**Serum proteome of dogs with chronic valve disease compared with healthy dogs**

Serum was prepared from fully clotted blood of dogs with chronic valve disease and of healthy dogs. Chronic valve disease in dogs is mainly degenerative (myxomatous) thickening of the mitral valve, and it can progress to heart failure. Each serum sample was digested, labelled with isobaric tandem mass tags and measured against a pooled reference made from all samples.

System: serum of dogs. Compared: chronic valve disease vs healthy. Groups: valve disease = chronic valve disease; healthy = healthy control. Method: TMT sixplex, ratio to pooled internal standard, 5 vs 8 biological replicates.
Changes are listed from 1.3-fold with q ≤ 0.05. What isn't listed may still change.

Of 151 proteins tested, 1 was higher and none lower in “valve disease” than in “healthy”.

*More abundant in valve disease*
carboxypeptidase B2 (73989292): 1.3-fold, 5/5 agree, q=0.05.

Carboxypeptidase B2, also known as thrombin-activatable fibrinolysis inhibitor, is a liver-made plasma proenzyme. Once activated by thrombin, it trims C-terminal lysines from fibrin and so slows clot breakdown. The difference between groups is small, and because serum comes from clotted blood, variation in clotting can influence coagulation-related proteins.